## UNC119B – short-chain acyl-CoA dehydrogenase, Sus scrofa

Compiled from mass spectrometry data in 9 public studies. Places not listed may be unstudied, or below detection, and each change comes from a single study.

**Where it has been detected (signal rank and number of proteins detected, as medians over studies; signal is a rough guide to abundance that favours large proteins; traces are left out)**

* heart	#240 of 1400 (1 study)
* vocal fold	#370 of 1600 (1 study)
* pituitary gland	#780 of 6400 (1 study)
* pancreatic ductal organoids	#900 of 8300 (1 study)
* sperm	#390 of 1300 (1 study)
* pancreas	#1200 of 6500 (2 studies, 470 to 1900)
* lung	#3700 of 6100 (1 study)

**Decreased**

* 360 days vs 60 days of age, in backfat of Ningxiang barrow pigs: 1.4× (n=3)